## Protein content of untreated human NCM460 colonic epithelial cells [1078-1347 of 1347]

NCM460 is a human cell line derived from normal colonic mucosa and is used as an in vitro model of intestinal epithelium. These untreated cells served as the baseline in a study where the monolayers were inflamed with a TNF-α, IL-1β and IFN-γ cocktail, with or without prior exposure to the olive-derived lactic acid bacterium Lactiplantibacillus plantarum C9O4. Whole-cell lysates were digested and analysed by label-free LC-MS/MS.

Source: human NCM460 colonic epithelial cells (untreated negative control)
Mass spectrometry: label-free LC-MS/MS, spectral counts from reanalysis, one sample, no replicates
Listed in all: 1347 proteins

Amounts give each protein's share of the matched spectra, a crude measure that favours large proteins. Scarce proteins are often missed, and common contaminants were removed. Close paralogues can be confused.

MICOS complex subunit MIC27 (APOOL) [Q6UXV4]: 0.025%; 5'-AMP-activated protein kinase catalytic subunit alpha-1 (PRKAA1) [Q13131]: 0.025%; Monofunctional C1-tetrahydrofolate synthase, mitochondrial (MTHFD1L) [Q6UB35]: 0.025%; Acetyl-CoA carboxylase 1 (ACACA) [Q13085]: 0.025%; Four and a half LIM domains protein 2 (FHL2) [Q14192]: 0.025%; Cold-inducible RNA-binding protein (CIRBP) [Q14011]: 0.025%; Nascent polypeptide-associated complex subunit alpha (NACA) [Q13765]: 0.025%; CD166 antigen (ALCAM) [Q13740]: 0.025%; Cullin-1 (CUL1) [Q13616]: 0.025%; Calcium/calmodulin-dependent protein kinase type II subunit delta (CAMK2D) [Q13557]: 0.025%; DnaJ homolog subfamily C member 3 (DNAJC3) [Q13217]: 0.025%; Bifunctional coenzyme A synthase (COASY) [Q13057]: 0.025%.
Aspartate--tRNA ligase, mitochondrial (DARS2) [Q6PI48]: 0.025%; Active breakpoint cluster region-related protein (ABR) [Q12979]: 0.025%; Nuclear inhibitor of protein phosphatase 1 (PPP1R8) [Q12972]: 0.025%; Mitochondrial-processing peptidase subunit alpha (PMPCA) [Q10713]: 0.025%; Cleavage and polyadenylation specificity factor subunit 1 (CPSF1) [Q10570]: 0.025%; Golgin subfamily A member 2 (GOLGA2) [Q08379]: 0.025%; Apoptosis regulator BAX (BAX) [Q07812]: 0.025%; Protein SCAF11 (SCAF11) [Q99590]: 0.025%; E3 ubiquitin/ISG15 ligase TRIM25 (TRIM25) [Q14258]: 0.025%; Phosphoribosyl pyrophosphate synthase-associated protein 1 (PRPSAP1) [Q14558]: 0.025%; GTPase-activating protein and VPS9 domain-containing protein 1 (GAPVD1) [Q14C86]: 0.025%; Bromodomain-containing protein 3 (BRD3) [Q15059]: 0.025%.
2',5'-phosphodiesterase 12 (PDE12) [Q6L8Q7]: 0.025%; rRNA methyltransferase 1, mitochondrial (MRM1) [Q6IN84]: 0.025%; Twinfilin-2 (TWF2) [Q6IBS0]: 0.025%; WASH complex subunit 2A (WASHC2A) [Q641Q2]: 0.025%; E3 ubiquitin-protein ligase BRE1A (RNF20) [Q5VTR2]: 0.025%; Ubiquitin-associated protein 2 (UBAP2) [Q5T6F2]: 0.025%; Presequence protease, mitochondrial (PITRM1) [Q5JRX3]: 0.025%; Nuclear cap-binding protein subunit 3 (NCBP3) [Q53F19]: 0.025%; Centrosomal protein of 55 kDa (CEP55) [Q53EZ4]: 0.025%; NADH dehydrogenase [ubiquinone] 1 alpha subcomplex subunit 9, mitochondrial (NDUFA9) [Q16795]: 0.025%; Septin-7 (SEPTIN7) [Q16181]: 0.025%; Translin (TSN) [Q15631]: 0.025%.
Splicing factor 3A subunit 2 (SF3A2) [Q15428]: 0.025%; Reticulocalbin-1 (RCN1) [Q15293]: 0.025%; Serine/threonine-protein phosphatase 2A activator (PTPA) [Q15257]: 0.025%; DnaJ homolog subfamily C member 2 (DNAJC2) [Q99543]: 0.025%; Oligoribonuclease, mitochondrial (REXO2) [Q9Y3B8]: 0.025%; Cell surface A33 antigen (GPA33) [Q99795]: 0.025%; Signal recognition particle subunit SRP68 (SRP68) [Q9UHB9]: 0.025%; 26S proteasome non-ATPase regulatory subunit 13 (PSMD13) [Q9UNM6]: 0.025%; Sorting nexin-6 (SNX6) [Q9UNH7]: 0.025%; Neudesin (NENF) [Q9UMX5]: 0.025%; Apoptosis-associated speck-like protein containing a CARD (PYCARD) [Q9ULZ3]: 0.025%; Protein CDV3 homolog (CDV3) [Q9UKY7]: 0.025%.
Vacuolar protein sorting-associated protein 51 homolog (VPS51) [Q9UID3]: 0.025%; SAP30-binding protein (SAP30BP) [Q9UHR5]: 0.025%; DnaJ homolog subfamily B member 11 (DNAJB11) [Q9UBS4]: 0.025%; Endophilin-A2 (SH3GL1) [Q99961]: 0.025%; Ataxin-10 (ATXN10) [Q9UBB4]: 0.025%; Cleavage and polyadenylation specificity factor subunit 2 (CPSF2) [Q9P2I0]: 0.025%; BRCA2 and CDKN1A-interacting protein (BCCIP) [Q9P287]: 0.025%; Opioid growth factor receptor (OGFR) [Q9NZT2]: 0.025%; Peptidyl-prolyl cis-trans isomerase FKBP11 (FKBP11) [Q9NYL4]: 0.025%; Huntingtin-interacting protein K (HYPK) [Q9NX55]: 0.025%; PIH1 domain-containing protein 1 (PIH1D1) [Q9NWS0]: 0.025%; Developmentally-regulated GTP-binding protein 1 (DRG1) [Q9Y295]: 0.025%.
Exosome complex exonuclease RRP44 (DIS3) [Q9Y2L1]: 0.025%; Tyrosine-protein phosphatase non-receptor type 11 (PTPN11) [Q06124]: 0.025%; Nucleolar protein 16 (NOP16) [Q9Y3C1]: 0.025%; FAS-associated factor 1 (FAF1) [Q9UNN5]: 0.025%; CDKN2AIP N-terminal-like protein (CDKN2AIPNL) [Q96HQ2]: 0.025%; Mitochondrial adenyl nucleotide antiporter SLC25A24 (SLC25A24) [Q6NUK1]: 0.025%; Protein S100-P (S100P) [P25815]: 0.025%; ATP synthase peripheral stalk subunit b, mitochondrial (ATP5PB) [P24539]: 0.025%; Cell adhesion molecule CEACAM5 (CEACAM5) [P06731]: 0.025%; Anterior gradient protein 2 homolog (AGR2) [O95994]: 0.025%; Acidic leucine-rich nuclear phosphoprotein 32 family member B (ANP32B) [Q92688]: 0.025%; Coiled-coil-helix-coiled-coil-helix domain-containing protein 2 (CHCHD2) [Q9Y6H1]: 0.025%.
Junctional adhesion molecule A (F11R) [Q9Y624]: 0.025%; Mitochondrial import inner membrane translocase subunit Tim13 (TIMM13) [Q9Y5L4]: 0.025%; Mitochondrial import inner membrane translocase subunit Tim8 B (TIMM8B) [Q9Y5J9]: 0.025%; Plakophilin-3 (PKP3) [Q9Y446]: 0.025%; Rab GTPase-activating protein 1 (RABGAP1) [Q9Y3P9]: 0.025%; Cytosolic iron-sulfur assembly component 2B (CIAO2B) [Q9Y3D0]: 0.025%; ADP-ribosylation factor-like protein 8B (ARL8B) [Q9NVJ2]: 0.025%; ATPase family AAA domain-containing protein 3A (ATAD3A) [Q9NVI7]: 0.025%; Septin-11 (SEPTIN11) [Q9NVA2]: 0.025%; Tyrosine-protein phosphatase non-receptor type 23 (PTPN23) [Q9H3S7]: 0.025%; SH3 domain-binding glutamic acid-rich-like protein 3 (SH3BGRL3) [Q9H299]: 0.025%; PSME3-interacting protein (PSME3IP1) [Q9GZU8]: 0.025%.
182 kDa tankyrase-1-binding protein (TNKS1BP1) [Q9C0C2]: 0.025%; Tripartite motif-containing protein 2 (TRIM2) [Q9C040]: 0.025%; EKC/KEOPS complex subunit GON7 (GON7) [Q9BXV9]: 0.025%; Acetyl-CoA acetyltransferase, cytosolic (ACAT2) [Q9BWD1]: 0.025%; Protein PBDC1 (PBDC1) [Q9BVG4]: 0.025%; WD repeat-containing protein 18 (WDR18) [Q9BV38]: 0.025%; Methylthioribose-1-phosphate isomerase (MRI1) [Q9BV20]: 0.025%; Tubulin-specific chaperone D (TBCD) [Q9BTW9]: 0.025%; Acidic leucine-rich nuclear phosphoprotein 32 family member E (ANP32E) [Q9BTT0]: 0.025%; RNA-binding protein 42 (RBM42) [Q9BTD8]: 0.025%; Thioredoxin domain-containing protein 17 (TXNDC17) [Q9BRA2]: 0.025%; Fermitin family homolog 1 (FERMT1) [Q9BQL6]: 0.025%.
Methylosome protein WDR77 (WDR77) [Q9BQA1]: 0.025%; Golgi resident protein GCP60 (ACBD3) [Q9H3P7]: 0.025%; RNA polymerase II-associated protein 3 (RPAP3) [Q9H6T3]: 0.025%; CYFIP-related Rac1 interactor B (CYRIB) [Q9NUQ9]: 0.025%; Ran-binding protein 3 (RANBP3) [Q9H6Z4]: 0.025%; Gamma-taxilin (TXLNG) [Q9NUQ3]: 0.025%; Protein lin-7 homolog C (LIN7C) [Q9NUP9]: 0.025%; Mitochondrial import receptor subunit TOM22 homolog (TOMM22) [Q9NS69]: 0.025%; Muscleblind-like protein 1 (MBNL1) [Q9NR56]: 0.025%; Endophilin-B2 (SH3GLB2) [Q9NR46]: 0.025%; Diablo IAP-binding mitochondrial protein (DIABLO) [Q9NR28]: 0.025%; Gephyrin (GPHN) [Q9NQX3]: 0.025%.
Regulation of nuclear pre-mRNA domain-containing protein 1B (RPRD1B) [Q9NQG5]: 0.025%; Putative ribosomal protein eS10-like (RPS10P5) [Q9NQ39]: 0.025%; Steroid receptor RNA activator 1 (SRA1) [Q9HD15]: 0.025%; Exportin-5 (XPO5) [Q9HAV4]: 0.025%; L-2-hydroxyglutarate dehydrogenase, mitochondrial (L2HGDH) [Q9H9P8]: 0.025%; Golgi reassembly-stacking protein 2 (GORASP2) [Q9H8Y8]: 0.025%; MOB kinase activator 1A (MOB1A) [Q9H8S9]: 0.025%; Complex I assembly factor ACAD9, mitochondrial (ACAD9) [Q9H845]: 0.025%; Large ribosomal subunit protein eL18 (RPL18) [Q07020]: 0.025%; Catenin alpha-1 (CTNNA1) [P35221]: 0.025%; Cleavage stimulation factor subunit 1 (CSTF1) [Q05048]: 0.025%; Cold shock domain-containing protein E1 (CSDE1) [O75534]: 0.025%.
Putative hydrolase DDAH2 (DDAH2) [O95865]: 0.025%; BAG family molecular chaperone regulator 2 (BAG2) [O95816]: 0.025%; NADH dehydrogenase [ubiquinone] 1 alpha subcomplex subunit 10, mitochondrial (NDUFA10) [O95299]: 0.025%; Pyridoxal phosphate homeostasis protein (PLPBP) [O94903]: 0.025%; Signal recognition particle subunit SRP72 (SRP72) [O76094]: 0.025%; Survival of motor neuron-related-splicing factor 30 (SMNDC1) [O75940]: 0.025%; DnaJ homolog subfamily C member 8 (DNAJC8) [O75937]: 0.025%; Vesicle-trafficking protein SEC22b (SEC22B) [O75396]: 0.025%; Aminoacylase-1 (ACY1) [Q03154]: 0.025%; Adapter SH3BGRL (SH3BGRL) [O75368]: 0.025%; V-type proton ATPase subunit G 1 (ATP6V1G1) [O75348]: 0.025%; Programmed cell death protein 6 (PDCD6) [O75340]: 0.025%.
Polyglutamine-binding protein 1 (PQBP1) [O60828]: 0.025%; Sorting nexin-3 (SNX3) [O60493]: 0.025%; Lysine-specific histone demethylase 1A (KDM1A) [O60341]: 0.025%; SWI/SNF-related matrix-associated actin-dependent regulator of chromatin subfamily A member 5 (SMARCA5) [O60264]: 0.025%; Cytochrome b5 (CYB5A) [P00167]: 0.025%; Epidermal growth factor receptor (EGFR) [P00533]: 0.025%; HLA class I histocompatibility antigen, B alpha chain (HLA-B) [P01889]: 0.025%; Argininosuccinate lyase (ASL) [P04424]: 0.025%; Cyclic AMP-responsive element-binding protein 1 (CREB1) [P16220]: 0.025%; Small ribosomal subunit protein uS5 (RPS2) [P15880]: 0.025%; 2-oxoisovalerate dehydrogenase subunit alpha, mitochondrial (BCKDHA) [P12694]: 0.025%; Dihydrolipoyllysine-residue acetyltransferase component of pyruvate dehydrogenase complex, mitochondrial (DLAT) [P10515]: 0.025%.
Glutamine amidotransferase-like class 1 domain-containing protein 3, mitochondrial (GATD3) [P0DPI2]: 0.025%; Clathrin light chain A (CLTA) [P09496]: 0.025%; Dihydropteridine reductase (QDPR) [P09417]: 0.025%; 3-ketoacyl-CoA thiolase, peroxisomal (ACAA1) [P09110]: 0.025%; Small ribosomal subunit protein eS17 (RPS17) [P08708]: 0.025%; Melanotransferrin (MELTF) [P08582]: 0.025%; Cathepsin B (CTSB) [P07858]: 0.025%; Eukaryotic translation initiation factor 4E (EIF4E) [P06730]: 0.025%; Uroporphyrinogen decarboxylase (UROD) [P06132]: 0.025%; Propionyl-CoA carboxylase beta chain, mitochondrial (PCCB) [P05166]: 0.025%; Propionyl-CoA carboxylase alpha chain, mitochondrial (PCCA) [P05165]: 0.025%; Calumenin (CALU) [O43852]: 0.025%.
Microtubule nucleation factor SSNA1 (SSNA1) [O43805]: 0.025%; Asparagine--tRNA ligase, cytoplasmic (NARS1) [O43776]: 0.025%; Glycerol-3-phosphate phosphatase (PGP) [A6NDG6]: 0.025%; Non-selective voltage-gated ion channel VDAC3 (VDAC3) [Q9Y277]: 0.025%; Heterogeneous nuclear ribonucleoprotein A/B (HNRNPAB) [Q99729]: 0.025%; Transcriptional repressor p66-beta (GATAD2B) [Q8WXI9]: 0.025%; RNA-binding protein 26 (RBM26) [Q5T8P6]: 0.025%; Ras-related protein Rap-1b (RAP1B) [P61224]: 0.025%; Cell division control protein 42 homolog (CDC42) [P60953]: 0.025%; Ras-related protein Rab-6A (RAB6A) [P20340]: 0.025%; ATP-dependent 6-phosphofructokinase, liver type (PFKL) [P17858]: 0.025%; Polypyrimidine tract-binding protein 3 (PTBP3) [O95758]: 0.025%.
Histone-binding protein RBBP4 (RBBP4) [Q09028]: 0.025%; Eukaryotic initiation factor 4A-II (EIF4A2) [Q14240]: 0.025%; 14-3-3 protein gamma (YWHAG) [P61981]: 0.025%; Spliceosome RNA helicase DDX39B (DDX39B) [Q13838]: 0.025%; Tubulin alpha-4A chain (TUBA4A) [P68366]: 0.025%; Tubulin beta-3 chain (TUBB3) [Q13509]: 0.025%; SH3 and PX domain-containing protein 2B (SH3PXD2B) [A1X283]: 0.025%; Eukaryotic translation initiation factor 3 subunit F (EIF3F) [O00303]: 0.025%; Trafficking protein particle complex subunit 3 (TRAPPC3) [O43617]: 0.025%; 26S proteasome non-ATPase regulatory subunit 14 (PSMD14) [O00487]: 0.025%; U4/U6 small nuclear ribonucleoprotein Prp3 (PRPF3) [O43395]: 0.025%; Centromere/kinetochore protein zw10 homolog (ZW10) [O43264]: 0.025%.
Eukaryotic translation initiation factor 3 subunit H (EIF3H) [O15372]: 0.025%; Prefoldin subunit 6 (PFDN6) [O15212]: 0.025%; Actin-related protein 2/3 complex subunit 2 (ARPC2) [O15144]: 0.025%; Serine/threonine-protein phosphatase 6 regulatory ankyrin repeat subunit A (ANKRD28) [O15084]: 0.025%; U2 snRNP-associated SURP motif-containing protein (U2SURP) [O15042]: 0.025%; Plexin-B2 (PLXNB2) [O15031]: 0.025%; Cyclin-G-associated kinase (GAK) [O14976]: 0.025%; Histone acetyltransferase type B catalytic subunit (HAT1) [O14929]: 0.025%; PDZ domain-containing protein GIPC1 (GIPC1) [O14908]: 0.025%; Protein arginine N-methyltransferase 5 (PRMT5) [O14744]: 0.025%; Copper chaperone for superoxide dismutase (CCS) [O14618]: 0.025%; AP-3 complex subunit delta-1 (AP3D1) [O14617]: 0.025%.
Importin subunit alpha-4 (KPNA3) [O00505]: 0.025%; Histone H1.5 (H1-5) [P16401]: 0.025%; Nucleolar transcription factor 1 (UBTF) [P17480]: 0.025%; Calpain-2 catalytic subunit (CAPN2) [P17655]: 0.025%; Coatomer subunit zeta-1 (COPZ1) [P61923]: 0.025%; Large ribosomal subunit protein eL15 (RPL15) [P61313]: 0.025%; Alpha-centractin (ACTR1A) [P61163]: 0.025%; Actin-related protein 2 (ACTR2) [P61160]: 0.025%; Destrin (DSTN) [P60981]: 0.025%; Protein S100-A10 (S100A10) [P60903]: 0.025%; Afadin (AFDN) [P55196]: 0.025%; Microfibrillar-associated protein 1 (MFAP1) [P55081]: 0.025%.
Ubiquitin carboxyl-terminal hydrolase 14 (USP14) [P54578]: 0.025%; Methylosome subunit pICln (CLNS1A) [P54105]: 0.025%; Arfaptin-1 (ARFIP1) [P53367]: 0.025%; Nuclear pore complex protein Nup98-Nup96 (NUP98) [P52948]: 0.025%; Spermine synthase (SMS) [P52788]: 0.025%; DNA mismatch repair protein Msh6 (MSH6) [P52701]: 0.025%; Rho GDP-dissociation inhibitor 2 (ARHGDIB) [P52566]: 0.025%; DNA-directed RNA polymerases I, II, and III subunit RPABC3 (POLR2H) [P52434]: 0.025%; Prefoldin subunit 3 (VBP1) [P61758]: 0.025%; Mitochondrial import inner membrane translocase subunit Tim10 (TIMM10) [P62072]: 0.025%; Translocon-associated protein subunit delta (SSR4) [P51571]: 0.025%; Small ribosomal subunit protein uS9 (RPS16) [P62249]: 0.025%.
Large ribosomal subunit protein eL20 (RPL18A) [Q02543]: 0.025%; D-beta-hydroxybutyrate dehydrogenase, mitochondrial (BDH1) [Q02338]: 0.025%; Calcium-transporting ATPase type 2C member 1 (ATP2C1) [P98194]: 0.025%; Neuron-specific calcium-binding protein hippocalcin (HPCA) [P84074]: 0.025%; Alpha-ketoglutarate dehydrogenase component 4 (KGD4) [P82909]: 0.025%; Glutathione S-transferase omega-1 (GSTO1) [P78417]: 0.025%; mRNA export factor RAE1 (RAE1) [P78406]: 0.025%; Large ribosomal subunit protein eL38 (RPL38) [P63173]: 0.025%; Small ubiquitin-related modifier 1 (SUMO1) [P63165]: 0.025%; Large ribosomal subunit protein uL5 (RPL11) [P62913]: 0.025%; Large ribosomal subunit protein eL30 (RPL30) [P62888]: 0.025%; Small ribosomal subunit protein eS6 (RPS6) [P62753]: 0.025%.
Large ribosomal subunit protein eL8 (RPL7A) [P62424]: 0.025%; Small nuclear ribonucleoprotein Sm D3 (SNRPD3) [P62318]: 0.025%; U6 snRNA-associated Sm-like protein LSm3 (LSM3) [P62310]: 0.025%; 26S proteasome non-ATPase regulatory subunit 7 (PSMD7) [P51665]: 0.025%; Ras-related protein Rab-9A (RAB9A) [P51151]: 0.025%; Tyrosine-protein phosphatase non-receptor type 1 (PTPN1) [P18031]: 0.025%; General transcription factor IIF subunit 1 (GTF2F1) [P35269]: 0.025%; DnaJ homolog subfamily A member 1 (DNAJA1) [P31689]: 0.025%; S-adenosylmethionine synthase isoform type-2 (MAT2A) [P31153]: 0.025%; DNA-directed RNA polymerase II subunit RPB2 (POLR2B) [P30876]: 0.025%; Sorcin (SRI) [P30626]: 0.025%; CAP-Gly domain-containing linker protein 1 (CLIP1) [P30622]: 0.025%.
Progranulin (GRN) [P28799]: 0.025%; Mitogen-activated protein kinase 1 (MAPK1) [P28482]: 0.025%; Proteasome subunit beta type-6 (PSMB6) [P28072]: 0.025%; Proteasome subunit beta type-4 (PSMB4) [P28070]: 0.025%; Sterol carrier protein 2 (SCP2) [P22307]: 0.025%; Oxysterol-binding protein 1 (OSBP) [P22059]: 0.025%; Catechol O-methyltransferase (COMT) [P21964]: 0.025%; DNA-directed RNA polymerase II subunit RPB3 (POLR2C) [P19387]: 0.025%; Myosin regulatory light chain 12A (MYL12A) [P19105]: 0.025%; ATP synthase peripheral stalk subunit F6, mitochondrial (ATP5PF) [P18859]: 0.025%; Deoxyuridine 5'-triphosphate nucleotidohydrolase, mitochondrial (DUT) [P33316]: 0.025%; Sepiapterin reductase (SPR) [P35270]: 0.025%.
Poly(A) polymerase alpha (PAPOLA) [P51003]: 0.025%; Basigin (BSG) [P35613]: 0.025%; NADH dehydrogenase [ubiquinone] flavoprotein 1, mitochondrial (NDUFV1) [P49821]: 0.025%; Signal recognition particle 9 kDa protein (SRP9) [P49458]: 0.025%; Ribose-5-phosphate isomerase (RPIA) [P49247]: 0.025%; Adhesion G protein-coupled receptor E5 (ADGRE5) [P48960]: 0.025%; Cytochrome b-c1 complex subunit Rieske, mitochondrial (UQCRFS1) [P47985]: 0.025%; Eukaryotic translation initiation factor 1A, X-chromosomal (EIF1AX) [P47813]: 0.025%; Glycogenin-1 (GYG1) [P46976]: 0.025%; Large ribosomal subunit protein uL15 (RPL27A) [P46776]: 0.025%; Adapter molecule crk (CRK) [P46108]: 0.025%; Epidermal growth factor receptor substrate 15 (EPS15) [P42566]: 0.025%.
Centrin-2 (CETN2) [P41208]: 0.025%; Flap endonuclease 1 (FEN1) [P39748]: 0.025%; Small ribosomal subunit protein eS19 (RPS19) [P39019]: 0.025%; Signal recognition particle 14 kDa protein (SRP14) [P37108]: 0.025%; Protein phosphatase 1A (PPM1A) [P35813]: 0.025%; Calcium-regulated heat-stable protein 1 (CARHSP1) [Q9Y2V2]: 0.025%.